## Ras GTPase-activating-like protein IQGAP2 (IQGAP2), Homo sapiens (entries 1 to 277 of 831)

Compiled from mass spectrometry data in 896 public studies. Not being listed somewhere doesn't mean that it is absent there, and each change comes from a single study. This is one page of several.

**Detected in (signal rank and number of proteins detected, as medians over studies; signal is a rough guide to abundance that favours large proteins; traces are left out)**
- adipose tissue mast cells | #54 of 3000 (1 study)
- pleura | #79 of 5500 (1 study)
- TEX cells | #95 of 6800 (1 study)
- MEL202 R625G-DEG cells | #110 of 7900 (1 study)
- skin mast cells | #67 of 2900 (1 study)
- liver spheroids | #88 of 3700 (2 studies, 50 to 120)
- glomerulus | #62 of 1600 (6 studies, 26 to 240)
- synovial membrane | #130 of 7000 (1 study)
- blood platelets | #84 of 2600 (4 studies, 27 to 280)
- skin-derived mast cells | #110 of 4100 (1 study)
- iris | #100 of 2800 (1 study)
- CD34+ hematopoietic stem/progenitor cells | #160 of 7000 (1 study)
- hepatocytes | #130 of 3500 (7 studies, 86 to 400)
- retinal pigment epithelium | #190 of 7100 (1 study)
- KG-1 cells | #180 of 6000 (1 study)
- platelets | #130 of 3100 (7 studies, 77 to 290)
- KBM-7 cells | #200 of 7500 (1 study)
- nasal mucosa | #160 of 4000 (1 study)
- KG-1a cells | #220 of 6000 (1 study)
- iPSC-derived microglia | #200 of 4800 (4 studies, 100 to 1300)
- CD4+CCR6+ T cells | #200 of 5000 (1 study)
- NCI-H929 cells | #280 of 8500 (1 study)
- JJN-3 cells | #280 of 8400 (1 study)
- peripheral blood leukocytes | #200 of 4100 (1 study)
- kidney tubulointerstitium | #270 of 6800 (1 study)
- ME-1 cells | #250 of 5800 (1 study)
- circulating osteoprogenitor cells | #180 of 2900 (1 study)
- GSC456 glioblastoma stem cells | #280 of 7000 (1 study)
- CD8+ T cell clones | #180 of 2800 (1 study)
- Huh7 cells (Homo sapiens with MERS coronavirus) | #280 of 6900 (1 study)
- soleus muscle | #260 of 5800 (1 study)
- T-ALL cells | #300 of 7500 (1 study)
- HepAD38 cells | #240 of 4400 (1 study)
- Huh7 cells (Homo sapiens with SARS coronavirus) | #300 of 6500 (1 study)
- liver | #260 of 4700 (21 studies, middle half 160 to 410)
- kidney cortex | #260 of 4600 (2 studies, 190 to 340)
- THP-1 macrophages (Homo sapiens with Vaccinia virus) | #330 of 7200 (1 study)
- regulatory T cells | #220 of 3100 (1 study)
- pancreas | #240 of 3600 (6 studies, 210 to 530)
- CD34+ bone marrow cells | #270 of 4100 (1 study)
- AML blasts | #320 of 5800 (2 studies, 210 to 420)
- VCaP cells | #350 of 7100 (1 study)
- memory T cells | #320 of 5500 (1 study)
- glomeruli | #150 of 1200 (4 studies, 69 to 210)
- liver microtissues | #160 of 1300 (1 study)
- hepatic progenitor cells | #260 of 3400 (1 study)
- iPSC-derived retinal pigment epithelium | #400 of 7600 (1 study)
- ileum | #280 of 3500 (1 study)
- iPSC-derived macrophages | #330 of 4500 (4 studies, 110 to 650)
- KM12L4a cells | #370 of 5600 (1 study)
- monocytes (Homo sapiens with Zika virus) | #270 of 2800 (1 study)
- intermediate monocytes | #330 of 4100 (1 study)
- iPSC-derived neuronal cells | #450 of 7600 (1 study)
- neutrophils | #290 of 3100 (4 studies, 170 to 590)
- colon mucosa | #320 of 3700 (4 studies, 260 to 350)
- NB4 cells | #370 of 4900 (2 studies, 350 to 400)
- iPSC-derived endothelial cells | #440 of 6700 (1 study)
- placental villi (Homo sapiens with Zika virus) | #310 of 3200 (1 study)
- intestinal epithelial cell monolayers | #410 of 5500 (1 study)
- exocrine pancreas | #430 of 5800 (2 studies, 330 to 530)
- NALM-6 cells | #510 of 8100 (1 study)
- macrophages | #340 of 3600 (2 studies, 95 to 590)
- hepatocyte-like cells | #320 of 3300 (1 study)
- JeKo-1 cells | #420 of 5500 (1 study)
- naive pluripotent stem cells | #380 of 4300 (1 study)
- iPSC-derived neural cells | #530 of 8300 (1 study)
- blood neutrophils | #340 of 3500 (10 studies, middle half 230 to 450)
- craniopharyngioma | #350 of 3600 (1 study)
- pancreatic tumor epithelium | #330 of 3200 (1 study)
- HSB-2 cells | #340 of 3300 (1 study)
- peripheral blood leukemia cells | #450 of 5600 (3 studies, 420 to 910)
- placental villi | #340 of 3200 (1 study)
- mobilized peripheral blood CD34+ cells | #540 of 8300 (1 study)
- mammary xenograft tumor (Homo sapiens with Mus musculus) | #550 of 8100 (1 study)
- enteroids | #490 of 6300 (1 study)
- exocrine pancreas parenchyma | #310 of 2500 (1 study)
- NUGC cells | #300 of 2200 (1 study)
- SIG-M5 cells | #500 of 5800 (1 study)
- sputum | #330 of 2600 (1 study)
- Hep3B2.1-7 cells | #530 of 6600 (1 study)
- hepatocyte spheroids | #380 of 3200 (3 studies, 140 to 420)
- metastatic pancreatic ductal adenocarcinoma tumor | #560 of 7000 (1 study)
- primary hepatocytes | #470 of 4900 (3 studies, 340 to 490)
- OCI-AML5 cells | #520 of 5900 (1 study)
- conventional CD4+ T cells | #370 of 3000 (1 study)
- UT-7 cells | #530 of 5900 (1 study)
- hematopoietic stem cells | #410 of 3500 (1 study)
- Burkitt lymphoma tumor | #480 of 4900 (1 study)
- cerebral thrombus | #160 of 530 (1 study)
- CHLA-266 cells | #380 of 2700 (1 study)
- CD3+ T cells | #420 of 3100 (1 study)
- RPMI-8226 cells | #550 of 4900 (3 studies, 160 to 660)
- naive T cells | #580 of 5400 (1 study)
- tumor | #630 of 6200 (1 study)
- blood | #470 of 3400 (1 study)
- colon goblet cells | #660 of 6800 (1 study)
- monocytes | #440 of 2900 (4 studies, 320 to 630)
- prostate | #410 of 2500 (3 studies, 240 to 680)
- EOL-1 cells | #630 of 5900 (1 study)
- peripheral blood mononuclear cells | #650 of 5900 (5 studies, 34 to 2200)
- MKN cells | #400 of 2200 (1 study)
- differentiated neural progenitor cells | #660 of 5900 (1 study)
- PLB-985 cells | #690 of 5900 (1 study)
- kidney tubules | #640 of 5000 (1 study)
- LGG275 astrocytoma cells | #670 of 5300 (1 study)
- PL-21 cells | #710 of 5700 (1 study)
- HepaRG cells | #440 of 2200 (3 studies, 420 to 760)
- Huh7 cells (Homo sapiens with Severe acute respiratory syndrome coronavirus 2) | #730 of 5900 (2 studies, 540 to 930)
- NCI-H292 cells | #750 of 6000 (1 study)
- leukemic stem/progenitor cells | #860 of 7800 (1 study)
- activated CD4+ T cells | #580 of 3400 (1 study)
- jejunal enterocytes | #770 of 6200 (1 study)
- U937 cells | #720 of 5400 (6 studies, 86 to 1600)
- U1 cells (Homo sapiens with Human immunodeficiency virus 1) | #790 of 6400 (1 study)
- placenta | #440 of 2000 (2 studies, 440 to 450)
- LOUCY cells | #600 of 3600 (1 study)
- jejunal mucosa | #820 of 6400 (1 study)
- esophagus | #720 of 4600 (4 studies, 180 to 1200)
- HepG2 cells | #840 of 6200 (19 studies, middle half 360 to 1000)
- C3A cells | #640 of 3400 (1 study)
- Caco-2 cells (Homo sapiens with Severe acute respiratory syndrome coronavirus 2) | #770 of 5100 (4 studies, 220 to 1300)
- testis | #830 of 5700 (1 study)
- midbrain organoids | #880 of 6300 (1 study)
- SW1463 cells | #1000 of 8600 (1 study)
- pheochromocytoma cells | #670 of 3600 (1 study)
- Huh7 cells | #950 of 7300 (10 studies, middle half 650 to 1700)
- colon | #740 of 4400 (7 studies, 350 to 1500)
- MUTZ-3 cells | #720 of 4200 (1 study)
- LS180 cells | #1200 of 11000 (1 study)
- MOLT-16 cells | #660 of 3400 (1 study)
- microglia | #980 of 7200 (1 study)
- peripheral blood AML blasts | #860 of 5500 (1 study)
- embryonic stem cells | #990 of 7200 (5 studies, 440 to 1400)
- intestinal organoid monolayers (Homo sapiens with microbial community) | #930 of 6300 (1 study)
- thoracic aorta | #970 of 6800 (1 study)
- bronchoalveolar lavage fluid | #800 of 4600 (1 study)
- monocyte-derived macrophages | #730 of 3900 (10 studies, middle half 180 to 900)
- sonicate fluid | #620 of 2700 (1 study)
- sperm | #690 of 3300 (8 studies, middle half 420 to 940)
- mature scar | #450 of 1400 (1 study)
- adrenal gland | #950 of 6300 (3 studies, 760 to 1700)
- P12-ICHIKAWA cells | #700 of 3300 (1 study)
- interventricular septum | #890 of 5400 (1 study)
- induced regulatory T cells | #720 of 3500 (1 study)
- vertebra | #920 of 5700 (1 study)
- pancreatic islets | #840 of 4700 (3 studies, 58 to 2100)
- gastric cancer cell lines | #1100 of 7500 (1 study)
- breast tumor | #780 of 3900 (6 studies, 620 to 1700)
- AML cells | #940 of 5700 (3 studies, 420 to 2400)
- mature monocyte-derived dendritic cells | #770 of 3800 (1 study)
- UPMD2 cells | #710 of 3200 (1 study)
- Huh1 cells | #980 of 5900 (2 studies, 220 to 1700)
- IMR-90 cells | #1100 of 7500 (1 study)
- mature monocyte-derived dendritic cells (Homo sapiens with human herpesvirus 1) | #810 of 3800 (1 study)
- liver metastasis | #1100 of 7000 (1 study)
- induced hepatocytes | #1000 of 5900 (1 study)
- occipital artery | #870 of 4200 (1 study)
- patient-derived tumoroids | #1100 of 6600 (1 study)
- SET-2 cells | #1000 of 5900 (1 study)
- pancreatic stroma | #610 of 2000 (1 study)
- kidney | #760 of 3100 (8 studies, middle half 610 to 1100)
- ileal surface epithelium | #450 of 1100 (1 study)
- Caco-2 cells | #960 of 4900 (6 studies, 340 to 3100)
- honeycomb cyst airway | #820 of 3500 (1 study)
- lymphoblastoid cells | #840 of 3600 (2 studies, 830 to 850)
- cortical organoids | #980 of 4900 (4 studies, 33 to 1800)
- CD4+ T cells | #1000 of 5200 (4 studies, 420 to 4500)
- blood serum | #510 of 1300 (1 study)
- bone marrow leukemic blasts | #660 of 2200 (1 study)
- cultured cancer cells | #1300 of 8300 (1 study)
- LN-229 cells | #470 of 1100 (1 study)
- pancreatic duct-like organoids | #1000 of 5200 (2 studies, 880 to 1200)
- KM12 cells | #1100 of 5500 (2 studies, 580 to 1500)
- acute myeloid leukemia cells | #940 of 4300 (1 study)
- T cells | #880 of 3700 (7 studies, 640 to 1800)
- LPS141 cells | #1200 of 6600 (1 study)
- monocyte-derived dendritic cells | #660 of 2100 (1 study)
- vertebra bone marrow | #1100 of 5400 (1 study)
- pancreatic tumor | #1000 of 5100 (4 studies, 250 to 1600)
- bone marrow reticulocytes | #600 of 1700 (1 study)
- SKM-1 cells | #1100 of 6000 (1 study)
- OCI-AML2 cells | #1000 of 5200 (2 studies, 580 to 1500)
- tubulointerstitium | #520 of 1300 (1 study)
- NUGC-4 cells | #700 of 2300 (1 study)
- lung alveoli | #600 of 1700 (1 study)
- low-density neutrophils | #830 of 3200 (1 study)
- pelvis | #1100 of 5400 (1 study)
- chorionic villi | #570 of 1500 (1 study)
- MIA PaCa-2 cells | #1100 of 6100 (7 studies, 510 to 2900)
- ovarian tumor | #1300 of 7300 (3 studies, 630 to 2100)
- D283 Med cells | #1400 of 9600 (1 study)
- colorectal tumor | #940 of 4000 (5 studies, 640 to 2000)
- LNCaP cells | #1200 of 6100 (6 studies, 360 to 5600)
- bone marrow plasma cells | #1100 of 4900 (2 studies, 240 to 1900)
- CD8+ CAR-T cells | #1200 of 6400 (1 study)
- RS4;11 cells | #1200 of 5800 (1 study)
- SEM cells | #1400 of 8100 (1 study)
- OVSAHO cells | #1100 of 5000 (1 study)
- Mono-Mac-6 cells | #1200 of 6000 (1 study)
- LP-1 cells | #1400 of 8100 (1 study)
- metastatic tumor | #710 of 2100 (1 study)
- stem cell-derived cerebral organoids | #1200 of 5600 (1 study)
- 293T cells | #1400 of 7600 (1 study)
- breast | #1000 of 4200 (4 studies, 650 to 1300)
- A673 cells | #1200 of 5900 (2 studies, 1100 to 1300)
- colorectal adenoma | #1200 of 5200 (2 studies, 1100 to 1200)
- bile | #720 of 2000 (2 studies, 630 to 810)
- 293T cells (Homo sapiens with Severe acute respiratory syndrome coronavirus 2) | #1400 of 7600 (1 study)
- SW480 cells | #1300 of 6900 (7 studies, 520 to 1900)
- OPM-2 cells | #1500 of 8100 (1 study)
- MM.1S cells | #1200 of 5600 (8 studies, middle half 980 to 1500)
- embryoid bodies | #1400 of 7200 (1 study)
- pancreatic ductal adenocarcinoma xenograft (Homo sapiens with Mus musculus) | #860 of 2800 (1 study)
- imBMEP-A cells | #960 of 3500 (1 study)
- CaOV3 cells | #1200 of 5000 (1 study)
- terminal ileum | #640 of 1500 (1 study)
- Ewing sarcoma cells | #1400 of 7300 (1 study)
- SU-DIPGXIII cells | #850 of 2600 (1 study)
- mature monocyte-derived dendritic cells (Homo sapiens with human herpesvirus 2) | #1000 of 3800 (1 study)
- pelvis bone marrow | #1200 of 5500 (1 study)
- PEER cells | #980 of 3400 (1 study)
- HL-60 cells | #1200 of 5400 (5 studies, 870 to 2500)
- bone marrow stromal stem cells | #1000 of 3700 (1 study)
- tumor-associated macrophages | #1200 of 4700 (2 studies, 780 to 1600)
- monocyte-derived mature dendritic cells (Homo sapiens with Human alphaherpesvirus 1) | #1100 of 3900 (1 study)
- proximal colon | #680 of 1600 (1 study)
- olfactory mucosa | #1000 of 3300 (1 study)
- uterine fluid | #850 of 2400 (1 study)
- CD4+ CAR-T cells | #1200 of 5100 (1 study)
- lung tumor | #1300 of 5700 (4 studies, 480 to 3400)
- NB1 cells | #1600 of 8300 (2 studies, 1100 to 2100)
- leukocytes | #520 of 880 (1 study)
- monocyte-derived mature dendritic cells | #1100 of 3900 (1 study)
- A549 cells (Homo sapiens with Simian adenovirus Y25 with Severe acute respiratory syndrome coronavirus 2) | #1400 of 6400 (1 study)
- Ewing sarcoma xenograft tumors (Homo sapiens with Mus musculus) | #1300 of 5600 (1 study)
- monocyte-derived mature dendritic cells (Homo sapiens with Human alphaherpesvirus 2) | #1100 of 3900 (1 study)
- skull | #1200 of 4200 (2 studies, 1100 to 1300)
- pancreatic neuroendocrine neoplasm | #1500 of 7000 (1 study)
- Flp-In T-REx 293 cells | #1700 of 8300 (1 study)
- distal colon | #730 of 1600 (1 study)
- NT2-D1 cells | #1300 of 4800 (1 study)
- SiHa cells | #700 of 1400 (1 study)
- olfactory neuroepithelial cells | #1000 of 2900 (1 study)
- OMM2.5 cells | #1100 of 3400 (1 study)
- bone marrow | #1200 of 3800 (2 studies, 940 to 1400)
- osteosarcoma cells | #1600 of 7100 (1 study)
- reticulocytes | #640 of 1200 (1 study)
- MOLT-4 cells | #1500 of 6100 (1 study)
- dermal interstitial fluid | #680 of 1300 (1 study)
- HMy2.C1R cells | #1700 of 7700 (1 study)
- CD8+ T cells | #880 of 2100 (3 studies, 410 to 1000)
- thrombus | #810 of 1800 (2 studies, 210 to 1400)
- BE(2)-C cells | #1700 of 7400 (1 study)
- MM6 cells | #1500 of 5900 (1 study)
- glioblastoma tumor | #1100 of 3100 (1 study)
- mural thrombus | #810 of 1700 (1 study)
- HPAF-II cells | #850 of 1900 (1 study)
- bile duct | #1000 of 2800 (2 studies, 570 to 1500)
- prostate cancer organoids | #1700 of 7100 (1 study)
- KM12SM cells | #1600 of 6700 (1 study)
- small airway | #1000 of 2600 (1 study)
- CCRF-CEM cells | #1200 of 3600 (1 study)
- Jurkat cells | #1600 of 6200 (17 studies, middle half 1200 to 2100)
- H4 neuroglioma cells | #1200 of 3500 (1 study)
- adrenal medulla | #1000 of 2400 (1 study)
- duodenum | #780 of 1500 (1 study)
- induced pluripotent stem cells | #1700 of 7300 (17 studies, middle half 1100 to 2100)
- skin tumor | #1600 of 6500 (1 study)
- jejunal enteroids | #1700 of 6700 (1 study)
- ascending colon | #1000 of 2300 (1 study)
- thyroid | #920 of 1900 (3 studies, 660 to 1200)
- carotid atherosclerotic plaque | #1400 of 4400 (1 study)
- colon submucosa/wall | #1200 of 3000 (1 study)
- T-REx-293 cells | #1800 of 7100 (2 studies, 990 to 2600)
- iPSC-derived cardiac cells | #1800 of 6800 (1 study)
- gingival crevicular fluid (Homo sapiens with microbial community) | #1100 of 2500 (1 study)
- SD-1 cells | #1600 of 5700 (1 study)